**METTL14 (N6-adenosine-methyltransferase non-catalytic subunit) in Sus scrofa**

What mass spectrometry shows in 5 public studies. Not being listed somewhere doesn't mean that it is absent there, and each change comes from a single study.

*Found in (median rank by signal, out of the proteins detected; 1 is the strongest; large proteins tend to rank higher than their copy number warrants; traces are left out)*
• granulosa cells — #2100 of 3100 (1 study)
• pancreatic ductal organoids — #3900 of 8300 (1 study)
• pituitary gland — #3600 of 6400 (1 study)
• endometrium — #3600 of 5100 (1 study)
• pancreas — #4800 of 6900 (1 study)